CELE_F58A6.1 (Delta(3,5)-Delta(2,4)-dienoyl-CoA isomerase, mitochondrial) in Caenorhabditis elegans

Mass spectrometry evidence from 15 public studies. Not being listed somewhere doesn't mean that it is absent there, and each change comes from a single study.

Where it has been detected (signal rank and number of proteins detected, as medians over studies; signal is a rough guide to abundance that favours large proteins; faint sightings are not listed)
young adult [#1700 of 5200 (2 studies)]
intestine [#1300 of 2100 (1 study)]
larva [#1700 of 3300 (1 study)]
whole organism [#2000 of 4200 (2 studies, 2000 to 2100)]
whole animal [#2400 of 5000 (3 studies, 1400 to 2800)]
whole body [#2900 of 5200 (2 studies, 2600 to 3100)]

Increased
L3 larvae (exiting dauer) vs dauer larvae [whole daf-2(e1370) mutant Caenorhabditis elegans larvae]: 5.9× (n=3)
added Sip1 vs no added chaperone [insoluble fraction of lysate from non-synchronized hsp-17 deletion Caenorhabditis elegans heated at 37 °C]: 3.3× (n=4)

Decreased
UV-B (60 mJ/cm2, 6 h) vs mock treatment [whole L1 larvae of Caenorhabditis elegans (wild type N2)]: 1.7× (n=5)
day 6 vs day 0, wild type [insoluble protein aggregates from Caenorhabditis elegans]: quantified only in wt D0 (n=3)
200 µg/mL silica nanoparticles vs water mock control [whole 4-day-old adult Caenorhabditis elegans EG1285 unc-47p::GFP GABAergic reporter worms]: 1.9× (n=6)

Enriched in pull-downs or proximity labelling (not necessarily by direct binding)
TurboID::PRG-1 pull-down vs TurboID::PIE-1 3'UTR control [TurboID proximity-labelling pull-downs from adult Caenorhabditis elegans]: 3.9× (n=3)
TurboID::NPP-14 pull-down vs TurboID::PIE-1 3'UTR control [TurboID proximity-labelling pull-downs from adult Caenorhabditis elegans]: 12× (n=3)

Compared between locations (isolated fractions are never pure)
gonad vs intestine, single-worm tissue [Caenorhabditis elegans]: quantified only in intestine, 1 worm (n=6)
gonad vs intestine, tissue pooled from five worms [Caenorhabditis elegans]: quantified only in intestine, 5 worms (n=4)
gonad vs intestine [Caenorhabditis elegans]: quantified only in intestine (n=3)